## Mid1ip1 Mid1-interacting protein 1 in Rattus norvegicus

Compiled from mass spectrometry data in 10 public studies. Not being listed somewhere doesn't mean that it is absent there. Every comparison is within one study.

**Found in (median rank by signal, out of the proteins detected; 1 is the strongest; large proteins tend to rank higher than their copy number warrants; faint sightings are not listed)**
* INS-1E cells; no. 2400 of 10000 (1 study)
* INS-1 832/13 cells; no. 1400 of 3200 (1 study)
* INS-1 cells; no. 2500 of 5000 (1 study)
* prostate; no. 2600 of 3900 (1 study)
* PC12 cells; no. 2700 of 3900 (1 study)
* liver; no. 3400 of 5900 (2 studies, 2300 to 4500)
* spinal cord; no. 3500 of 6000 (2 studies, 2900 to 4200)

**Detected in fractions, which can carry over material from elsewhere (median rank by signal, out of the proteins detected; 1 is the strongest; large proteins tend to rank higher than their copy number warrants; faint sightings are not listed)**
* INS-1E cells, cytoplasm; no. 1200 of 6800 (1 study)

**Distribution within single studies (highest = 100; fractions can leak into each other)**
* fractions of INS-1E cells: cytoplasm 100, whole 40, membranes 8, nucleus 7

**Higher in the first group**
* ZSF1 obese HFpEF vs WKY control, in liver of rats: 1.7× (n=5)

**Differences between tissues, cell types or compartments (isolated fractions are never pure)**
* cytoplasm vs total lysate, in Rattus norvegicus INS-1E cells: 2× higher (n=3)
* membrane fraction vs total lysate, in Rattus norvegicus INS-1E cells: 6× lower (n=3)
* nucleus vs total lysate, in Rattus norvegicus INS-1E cells: 5.7× lower (n=3)